== GUK1 (Guanylate kinase-like domain-containing protein) in Cavia porcellus ==

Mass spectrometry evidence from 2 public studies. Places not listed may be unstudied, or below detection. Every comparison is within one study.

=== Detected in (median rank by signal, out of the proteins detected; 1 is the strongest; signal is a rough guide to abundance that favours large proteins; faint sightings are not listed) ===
• retina — #360 of 6600 (1 study)
• choroid — #1200 of 6700 (1 study)
• sclera — #1200 of 6100 (1 study)

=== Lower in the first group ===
• aortic constriction plus isoproterenol heart failure vs sham control, in left ventricle free wall of guinea pig hearts: 1.4x (n=4)